Title: ELP6 (Elongator complex protein 6) in Saccharomyces cerevisiae

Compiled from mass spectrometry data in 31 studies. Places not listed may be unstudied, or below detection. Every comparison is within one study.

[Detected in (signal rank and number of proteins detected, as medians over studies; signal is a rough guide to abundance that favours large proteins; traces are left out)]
* cultured cells	rank 1900 of 3800 (28 studies, middle half 1700 to 2400)

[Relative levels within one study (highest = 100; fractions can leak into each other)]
* fractions of cultured cells: 78,000 g pellet 100, 24,000 g pellet 63, cytosol 48, 12,000 g pellet 44, down to 1,000 g pellet 24

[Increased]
* haploid Saccharomyces cerevisiae cells grown in SCD medium | prior heat shock vs no heat shock, 1 h glucose starvation with antimycin A | 1.7× (n=4)

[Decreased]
* soluble fraction of Saccharomyces cerevisiae cultures | 42 °C for 30 min then recovery at 25 °C vs 25 °C | 4.8× (n=3)
* Saccharomyces cerevisiae chemostat cultures at dilution rate 0.2 per hour | nitrogen limitation (C/N 30) vs carbon limitation | 1.4× (n=2)
* Saccharomyces cerevisiae chemostat cultures at dilution rate 0.2 per hour | nitrogen limitation (C/N 50) vs carbon limitation | 1.4× (n=2)